GABARAPL2 (GABA type A receptor associated protein like 2) in Chlorocebus sabaeus

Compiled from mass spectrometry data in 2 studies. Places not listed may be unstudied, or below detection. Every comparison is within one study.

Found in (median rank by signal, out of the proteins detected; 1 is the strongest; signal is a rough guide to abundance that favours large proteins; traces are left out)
COS-7 cells; rank 1700 of 7900 (1 study)
Vero E6 cells; rank 2200 of 6100 (1 study)
Vero E6 cells (Chlorocebus sabaeus with Severe acute respiratory syndrome coronavirus 2); rank 2900 of 6100 (1 study)

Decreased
SARS-CoV-2 infection (24 h) vs mock, in Vero E6 African green monkey kidney cells: 1.3× (n=3)